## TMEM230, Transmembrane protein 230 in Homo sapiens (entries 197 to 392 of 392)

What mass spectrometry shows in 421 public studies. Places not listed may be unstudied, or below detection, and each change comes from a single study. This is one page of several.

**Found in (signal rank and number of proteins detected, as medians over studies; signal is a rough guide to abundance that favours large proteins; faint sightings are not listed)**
* N/TERT-1 keratinocytes: #4100 of 6900 (1 study)
* KYSE-270 cells: #4500 of 8300 (1 study)
* EGI-1 cells: #3800 of 5800 (1 study)
* A549 cells (Homo sapiens with Influenza A virus): #4700 of 8800 (2 studies, 4600 to 4700)
* A549-ACE2 cells (Homo sapiens with Severe acute respiratory syndrome coronavirus 2): #4000 of 6300 (1 study)
* lung: #4700 of 8800 (3 studies, 3600 to 6600)
* osteoblasts: #4200 of 7100 (1 study)
* iPSC-derived neural cells: #4600 of 8300 (1 study)
* cholangiocytes: #4400 of 7500 (1 study)
* HFFF-TERT fibroblasts (Homo sapiens with human cytomegalovirus): #3800 of 5800 (1 study)
* 293T cells: #4400 of 7600 (1 study)
* QBI-293 cells: #4200 of 7000 (1 study)
* SCaBER cells: #3700 of 5400 (1 study)
* T-ALL cells: #4400 of 7500 (1 study)
* SW1990 cells: #4300 of 7000 (1 study)
* liver endothelial cells: #4700 of 8400 (1 study)
* GP2d cells: #4200 of 6700 (1 study)
* tumor: #4000 of 6200 (1 study)
* cardiac endothelial cells: #4700 of 8400 (1 study)
* LM2 cells: #4400 of 7400 (1 study)
* Calu-3 cells (Homo sapiens with Severe acute respiratory syndrome coronavirus 2): #4500 of 7400 (3 studies, 3700 to 4700)
* WM239A cells: #4400 of 7200 (1 study)
* brain endothelial cells: #4800 of 8500 (1 study)
* white matter: #4300 of 6900 (1 study)
* SU.86.86 cells: #4600 of 7900 (1 study)
* 22Rv1 cells: #4000 of 6000 (4 studies, 960 to 4800)
* HaCaT cells: #5000 of 9000 (2 studies, 4900 to 5000)
* trophectoderm-like cells: #4900 of 8600 (1 study)
* pancreatic neuroendocrine neoplasm: #4400 of 7000 (1 study)
* BJ-5ta cells: #4200 of 6400 (1 study)
* HUVEC: #4900 of 8500 (3 studies, 3900 to 5000)
* K029A cells: #4300 of 6600 (1 study)
* lung endothelial cells: #4900 of 8500 (1 study)
* 293T cells (Homo sapiens with Severe acute respiratory syndrome coronavirus 2): #4600 of 7600 (1 study)
* AsPC-1 cells: #4400 of 6700 (1 study)
* LS180 cells: #5600 of 11000 (1 study)
* kidney endothelial cells: #4900 of 8500 (1 study)
* PEO1 cells: #4200 of 6300 (1 study)
* mesenchymal stem cells: #4600 of 7200 (2 studies, 4400 to 4700)
* pancreas: #4300 of 6200 (1 study)
* urothelial cells (Homo sapiens with BK polyomavirus): #4700 of 7500 (1 study)
* prefrontal cortex: #5000 of 8500 (1 study)
* OVCAR-8 cells: #4400 of 6600 (1 study)
* MelJuSo cells: #4500 of 6700 (1 study)
* urothelial cells: #4700 of 7500 (1 study)
* cultured cancer cells: #5000 of 8300 (1 study)
* SKOV3-IP1 cells: #4300 of 6300 (1 study)
* HFFF-TERT fibroblasts (Homo sapiens with Human betaherpesvirus 5): #4800 of 7800 (1 study)
* lymphoma cell lines: #5200 of 9100 (1 study)
* placenta barrier model: #4600 of 7000 (1 study)
* OECM-1 cells: #4500 of 6700 (1 study)
* embryonic stem cells: #5200 of 9000 (3 studies, 2300 to 5600)
* iPSC-derived microglia: #4400 of 6500 (1 study)
* iPSC-derived cardiomyocytes: #5100 of 8600 (2 studies, 4200 to 6100)
* Caco-2 cells: #4800 of 7400 (1 study)
* K562 cells: #4900 of 7600 (6 studies, 3700 to 5700)
* fibroblasts (Homo sapiens with Human betaherpesvirus 5): #4600 of 6900 (1 study)
* pancreatic tumor: #5100 of 8200 (2 studies, 4600 to 5600)
* NALM-6 cells: #5100 of 8100 (1 study)
* U937 cells: #4800 of 7300 (1 study)
* Caco-2 cells (Homo sapiens with Severe acute respiratory syndrome coronavirus 2): #4800 of 7400 (1 study)
* MEG-01 cells: #4800 of 7400 (1 study)
* kidney tubular epithelial cells: #5400 of 9200 (1 study)
* MDA-MB-468 cells: #5300 of 8800 (2 studies, 3900 to 6600)
* NCI-H1568 cells: #4800 of 7200 (1 study)
* fibroblasts (Homo sapiens with Murine respirovirus): #4900 of 7300 (1 study)
* LS1034 cells: #5300 of 7900 (1 study)
* HMy2.C1R cells: #5400 of 7700 (1 study)
* NCI-H929 cells: #5700 of 8500 (1 study)
* Flp-In T-REx 293 cells: #5700 of 8300 (1 study)

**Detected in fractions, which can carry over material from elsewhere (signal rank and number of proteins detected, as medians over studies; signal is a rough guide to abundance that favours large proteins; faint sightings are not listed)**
* MDA-MB-231 cells, membranes: #360 of 4300 (1 study)
* P493-6 cells, membranes: #300 of 2700 (1 study)
* HEK293 cells, mitochondria: #530 of 7000 (2 studies, 490 to 570)
* Kelly cells, plasma membrane: #590 of 3400 (1 study)
* ARPE-19 cells, late endosomes: #540 of 2400 (1 study)
* SH-SY5Y cells, plasma membrane: #850 of 4600 (1 study)
* NB-EBC1 cells, plasma membrane: #920 of 5000 (1 study)
* ARPE-19 cells, early endosomes: #710 of 2600 (1 study)
* HEK293F cells, microsomes: #940 of 3500 (1 study)
* neuroblastoma xenograft, plasma membrane: #1000 of 4400 (1 study)
* SHEP21N cells, membranes: #910 of 3200 (1 study)
* IMR-5 cells, plasma membrane: #1200 of 4500 (1 study)
* metastatic melanoma tissue, extracellular vesicles: #1500 of 6000 (1 study)
* NGP cells, plasma membrane: #1400 of 5500 (1 study)
* foreskin fibroblasts, cytoplasm: #1500 of 5900 (1 study)
* SK-N-BE(2)-C cells, plasma membrane: #1500 of 4900 (1 study)
* IMR-90 cells, soluble fraction: #1900 of 7100 (1 study)
* A549 cells, early endosomes (Homo sapiens with Influenza A virus): #2000 of 7400 (1 study)
* A549 cells, late endosomes (Homo sapiens with Influenza A virus): #2000 of 7200 (1 study)
* glioblastoma cells, mitochondria-associated membranes: #2200 of 7500 (1 study)

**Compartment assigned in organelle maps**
* endoplasmic reticulum: SGBS adipocytes, iNeurons, CFBE41o- cells, A549 cells

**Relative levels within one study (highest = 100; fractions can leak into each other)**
* thyroid cancer cells 100, autonomic ganglia cancer cell lines 83, central nervous system cancer cell lines 74, biliary tract cancer cell lines 69, down to large intestine cancer cell lines 33
* HCC1569 cells 100, HCC1187 cells 49, BT-549 cells 41, HCC1937 cells 40, down to LCC2 cells 27
* SK-MEL-3 cells 100, RPMI-7951 cells 65, G-361 cells 44, A375 cells 39, down to SK-MEL-1 cells 15
* TT cells 100, COR-L24 cells 64, KYSE-270 cells 35, SU.86.86 cells 33
* SK-N-AS cells 100, Jurkat cells 66, CAL-33 cells 54, HEK293T cells 38
* adipocytes 100, white adipose tissue 81
* SNU-387 cells 100, HLE cells 67, HLF cells 50, HepG2 cells 47, down to Hep3B cells 24
* SK-MEL-147 cells 100, SK-MEL-2 cells 98, NCI-H1975 cells 84, NCI-H2030 cells 65, down to K562 cells 25
* SNU-387 cells 100, HLE cells 68, PH5CH-LTm cells 51, HLF cells 50, down to Hep3B cells 24
* GIN31 cells membranes 100, GIN8 cells membranes 68, astrocytes membranes 36, GIN28 cells membranes 32
* CaOV3 cells 100, OVSAHO cells 80, ES-2 cells 73, JHOC-5 cells 73, down to A2780 cells 35
* MOLM-16 cells 100, K562 cells 22, NOMO-1 cells 22

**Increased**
* PeS-9 (4 µM, 4 h) vs DMSO vehicle — human 22Rv1 prostate cancer cells — 1.6× (n=3)
* 22Rv1 prostate cancer cells vs benign RWPE-1 cells, both in MEM — human 22Rv1 prostate cancer cells vs human RWPE-1 benign prostate epithelial cells — 1.6× (n=3)
* RTCB knockout vs non-targeting control, both pre-treated with interferon alpha — human A549 lung adenocarcinoma cells pre-treated with interferon alpha — quantified only in RTCB KO (n=4)
* osteogenic induction for 14 days vs growth medium (day 0), mock control cells — human ASC/TERT1 adipose-derived mesenchymal stem cells carrying an empty vector — 2.9× (n=3)
* adipogenic differentiation (14 days) vs undifferentiated — human bone marrow-derived mesenchymal stromal cells expanded in culture — 2.5× (n=5)
* covalent PIN1 inhibitor CL41 vs DMSO — cultured human cells — 1.4× (n=2)
* covalent PIN1 inhibitor CL71 vs DMSO — cultured human cells — 1.4× (n=2)
* rosiglitazone vs solvent control — adipocytes differentiated in culture from stromal vascular fraction cells of human subcutaneous adipose tissue — 1.6× (n=7)
* invasive carcinoma vs FOXJ1-negative epithelium — laser-microdissected epithelial cells from human fallopian tube lesions and high-grade serous carcinoma — 2.3× (n=6)
* chronic heat stress 39 °C for 1 day vs 37 °C, wild type — human HEK293T cells — 1.6× (n=3)
* MG132 vs DMSO in cysteine-free medium — human HEK293T cells — quantified only in MG132 cys-free (n=4)
* Inflachromene (5 days) vs untreated — proliferative early-passage human IMR90 lung fibroblasts — 1.5× (n=3)
* ATG12 knockout vs wild type — day-12 induced neurons derived from human H9 embryonic stem cells — 1.3× (n=3)
* day 17 of differentiation vs day 0 iPSCs — human Ff-I01 iPSCs differentiated into hepatocyte-like cells in 2D culture — 2.1× (n=2)
* day 21 of differentiation vs day 0 iPSCs — human Ff-I01 iPSCs differentiated into hepatocyte-like cells in 2D culture — 1.9× (n=3)
* ATP6V1E1 knockdown vs non-targeting control — lysosomes isolated by Lyso-IP from human K562 CRISPRi cells (total lysosomal extract) — 2.5× (n=3)
* hepatocellular carcinoma vs intrahepatic cholangiocarcinoma on normal liver — fresh-frozen tumour tissue from patients with liver or bile duct cancers — 1.7× (n=6)
* LNCaP prostate cancer cells vs benign RWPE-1 cells, both in MEM — human LNCaP prostate cancer cells vs human RWPE-1 benign prostate epithelial cells — 3.4× (n=3)
* compound T (48 h) vs DMSO — human LNCaP cells — 1.7× (n=3)
* TGF-β1 (10 days) vs untreated — human MCF10A cells — 1.5× (n=2)
* long-term estrogen-deprived (LTED) cells in their own estrogen-free medium vs parental cells in normal medium — human MCF7 breast cancer cells — 2.1× (n=3)
* long-term estrogen deprivation vs parental regular medium — human MCF7 breast cancer cells — 1.7× (n=3)
* formalin-fixed paraffin-embedded vs fresh frozen preservation — WHO grade I meningioma tumour tissue from patients — 2.1× (n=8)
* day 120 vs day 40 in hSYN1::dTomato+ neurons — hSYN1::dTomato-positive cells FACS-sorted from telencephalic organoids grown from human H9 dual reporter stem cells — 1.5× (n=3)
* JWJ-01-306 (5 days) vs DMSO — human pancreatic ductal adenocarcinoma cells — 1.9× (n=3)
* 500 nM brequinar (7 days) vs DMSO — human PaTu-8902 pancreatic cancer cells — 1.7× (n=3)
* 5 uM brequinar (7 days) vs DMSO — human PaTu-8902 pancreatic cancer cells — 2.1× (n=3)
* PC3 prostate cancer cells vs benign RWPE-1 cells, both in MEM — human PC3 prostate cancer cells vs human RWPE-1 benign prostate epithelial cells — 6.6× (n=3)
* compound T (48 h) vs DMSO — human PC3 cells — 1.8× (n=3)
* β-boswellic acid (50 µM, 48 h) vs untreated — human PC-3 prostate cancer cells — 1.6× (n=3)
* day 18 vs day 0 of neuronal induction, 2D culture — human ReNcell neural stem cells differentiated into neurons — 1.8× (n=2)
* KSFM vs MEM culture medium in RWPE-1 cells — human RWPE-1 benign prostate epithelial cells — 1.7× (n=3)
* rosiglitazone vs DMSO (4 days) — in vitro differentiated human SGBS adipocytes — 1.5× (n=4)
* rosiglitazone vs DMSO (8 days) — in vitro differentiated human SGBS adipocytes — 1.8× (n=3)
* 10 µM TBBPA vs DMSO (8 days) — in vitro differentiated human SGBS adipocytes — 1.8× (n=4)
* PMA-differentiated M0 macrophages vs undifferentiated THP-1 monocytes — PMA-differentiated human THP-1 macrophages vs human THP-1 cells — 1.6× (n=3)
* DON plus prostratin vs untreated — human U1 promonocytic cells latently infected with HIV-1 — 1.5× (n=3)
* temozolomide for 6 days vs untreated — human U251 glioblastoma cells under continuous temozolomide treatment — 1.7× (n=5)
* DON plus prostratin vs untreated — human U937 promonocytic cells — 1.3× (n=3)

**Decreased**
* SARS-CoV-2 infection (24 h) vs mock — human Calu-3 cells — 1.3× (n=3)
* gefitinib-resistant HCC827/GR vs parental HCC827 — human HCC827 lung adenocarcinoma cells — 1.6× (n=3)
* COX6B1 knockout vs wild type — human HEK293 cells — 2.8× (n=3)
* 14 days on 3D PDMS scaffolds vs day 0 — CD34-positive hematopoietic stem cells from mobilized peripheral blood of healthy donors, expanded in vitro — 1.7× (n=4)
* venetoclax-azacitidine resistant subline vs parental — human HL-60 acute myeloid leukemia cells — 1.5× (n=4)
* iPSC 201B7 vs parental dermal fibroblasts — human induced pluripotent stem cells 201B7 vs human dermal fibroblasts HDF1388 in culture — 1.5× (n=3)
* day 14 of neuronal differentiation vs undifferentiated iPSCs — human KOLF2.1J iPSCs differentiated into neurons in culture — 1.7× (n=5)
* day 21 of neuronal differentiation vs undifferentiated iPSCs — human KOLF2.1J iPSCs differentiated into neurons in culture — 1.8× (n=5)
* day 28 of neuronal differentiation vs undifferentiated iPSCs — human KOLF2.1J iPSCs differentiated into neurons in culture — 2.1× (n=5)
* lymphocyte-rich hepatocellular carcinoma vs adjacent normal tissue — formalin-fixed paraffin-embedded liver tissue from patients with hepatocellular carcinoma — 2.7× (n=13)
* co-culture with neural progenitor cells vs spheroids alone — human MCF-7 breast cancer cells FACS-sorted from 3D spheroids — 1.8× (n=4)
* E14 (1 µM, 18 h) vs DMSO — human MM.1S multiple myeloma cells — 5.7× (n=4)
* 100 nM crenolanib vs DMSO control — human MOLM-14 acute myeloid leukemia cells — 1.6× (n=3)
* 100 nM crenolanib vs DMSO control — extracellular vesicles secreted by human MOLM-14 acute myeloid leukemia cells — 1.5× (n=3)
* doxycycline-induced CDS2 knockout vs DMSO vehicle — human MP41 uveal melanoma cells expressing Cas9 with a doxycycline-inducible CDS2 sgRNA — 1.3× (n=3)
* sotorasib plus JWJ-01-306 vs sotorasib alone (3 days) — human pancreatic ductal adenocarcinoma cells — 6.1× (n=3)
* JNJ-64619178 plus indisulam (96 h) vs DMSO — human PSN1 pancreatic cancer cells — 1.7× (n=8)

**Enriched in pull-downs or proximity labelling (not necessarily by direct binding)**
* FLAG-ACAD11 pull-down vs empty vector control pull-down — anti-FLAG pull-downs from human HEK293 cells — 2× (n=5)
* ZDHHC15(Y184G) vs wild-type ZDHHC15, both labelled with 20-cPr probe — probe-labelled, click-enriched proteins from human HEK293T cells overexpressing ZDHHC15 — 2.7× (n=4)
* ZDHHC7(L57G) vs wild-type ZDHHC7, both labelled with 20-Bz probe — probe-labelled, click-enriched proteins from human HEK293T cells overexpressing ZDHHC7 — 2.4× (n=4)
* ZDHHC20(Y181G) vs wild-type ZDHHC20, both labelled with 18-Bz probe — probe-labelled, click-enriched proteins from human PANC-1 cells overexpressing ZDHHC20 — 3× (n=4)
* OB-b3 probe (1 µM) vs null probe (20 µM) — biotin-azide Neutravidin pull-downs of photo-crosslinked probe-labelled proteins from human SJSA-1 cells — quantified only in OB-b3 probe (n=4)
* OB-b3 probe vs parent compound OB-b alone — streptavidin-type (NeutrAvidin) enrichment of probe-labelled proteins from human SJSA-1 cells — quantified only in probe (n=4)
* probe PP-2 vs parent compound without probe — biotin-neutravidin enrichments of photo-crosslinked, clicked proteins from human SJSA-1 osteosarcoma cells — quantified only in probe (n=4)

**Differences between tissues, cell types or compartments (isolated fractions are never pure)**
* primary adipocytes vs stromal vascular fraction — Homo sapiens — quantified only in Primary adipocytes (n=7)
* membrane/organelle fraction vs cytosol, resting cells — Homo sapiens CD4+ T cells — 4× higher (n=3)
* isolated cerebral vessels vs bulk cortical tissue — cortical brain tissue of healthy adult humans — 3.5× higher (n=4)
* KURAMOCHI vs OVSAHO cells — Homo sapiens — 2.1× lower (n=6)
* KURAMOCHI vs CAOV3 cells — Homo sapiens — 2.4× lower (n=6)
* MoVes vs small EVs — extracellular vesicles from human MDA-MB-231 breast cancer cells — 2.1× lower (n=3)
* nucleus vs whole cell input — human neural stem cells — 1.6× lower (n=4)
* hSYN1::dTomato+ neurons vs SOX2::EGFP+ progenitors at day 40 — Homo sapiens — 2.5× lower (n=3)

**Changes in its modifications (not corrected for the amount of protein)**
* K16 ubiquitination (GlyGly-Lys) (Q96A57): SARS-CoV-2 infection (24 h) vs mock — human A549-ACE2 cells — 2× higher (n=4)
* K16 ubiquitination (diGly remnant on lysine) (Q96A57): CCNF knockout vs wild type — human SH-SY5Y cells — 1.6× higher (n=4)
* S14 phosphorylation (Q96A57): DYRK1B-SFB overexpression (doxycycline, 36 h) vs DYRK1B control line — human RPE1 epithelial cells — 1.6× higher (n=2)
* S15 phosphorylation (Q96A57): 10% serum (10 min) vs untreated — human ML-1 cells — 63× lower (n=4)
* S15 phosphorylation (Q96A57): SCF (30 min) vs untreated — human skin-derived mast cells cultured from skin — 3.3× higher (n=3)
* S15 phosphorylation (Q96A57): SCF (30 min) vs untreated — human skin-derived mast cells cultured from foreskin tissue — 3.3× higher (n=3)
* S23 phosphorylation (Q96A57): 10% serum (10 min) vs untreated — human ML-1 cells — 14× lower (n=4)
* S23 phosphorylation (Q96A57): vvDD-IL2 vaccinia virus infection vs mock — human PANC-1 pancreatic carcinoma cells — 1.9× higher (n=4)
* S23 phosphorylation (Q96A57): trametinib (1 µM, 2 h) vs DMSO — human WM239a melanoma cells stably expressing BRAF V600E — 7.9× lower (n=4)
* S24 phosphorylation (Q96A57): HBSS starvation (1 h) vs fed DMEM — human A549 cells — 2.8× higher (n=6)
* S24 phosphorylation (Q96A57): CRP-XL (10 µg/ml, 5 min) vs resting — washed blood platelets from healthy adult volunteers — 1.3× higher (n=5)
* S24 phosphorylation (Q96A57): 10% serum (10 min) vs untreated — human BT-474 cells — 1.7× lower (n=4)
* S24 phosphorylation (Q96A57): Salmonella infection (30 min) vs uninfected — human HCT116 cells — 3.1× higher (n=3)
* S24 phosphorylation (Q96A57): Salmonella infection (2 h) vs uninfected — human HCT116 cells — 2.6× higher (n=3)
* S24 phosphorylation (Q96A57): calcium ionophore-derived EVs (30 min) vs PBS — human HMEC-1 microvascular endothelial cells — 2.1× lower (n=3)
* S24 phosphorylation (Q96A57): FGF4 (1 h) vs untreated — human MCF-7 breast cancer cells — 2.1× higher (n=3)
* S24 phosphorylation (Q96A57): USP7 inhibitor (4 h) vs untreated — human retinal pigment epithelial cells — 1.3× higher (n=2)
* S24 phosphorylation (Q96A57): okadaic acid vs untreated — human retinal pigment epithelial cells — 1.4× lower (n=3)
* S24 phosphorylation (Q96A57): kinase-dead DYRK1A(K188R)-SFB vs wild-type DYRK1A-SFB overexpression — human RPE-1 retinal pigment epithelial cells — 2.8× lower (n=4)
* T25 phosphorylation (Q96A57): vvDD-IL2 vaccinia virus infection vs mock — human PANC-1 pancreatic carcinoma cells — 3× higher (n=4)
* T25 phosphorylation (Q96A57): 10 µM L41 (72 h) vs untreated — human U251 glioblastoma cells — 1.8× lower (n=4)
* Y29 phosphorylation (Q96A57): CRP-XL (10 µg/ml, 5 min) vs resting — washed blood platelets from healthy adult volunteers — 1.6× higher (n=5)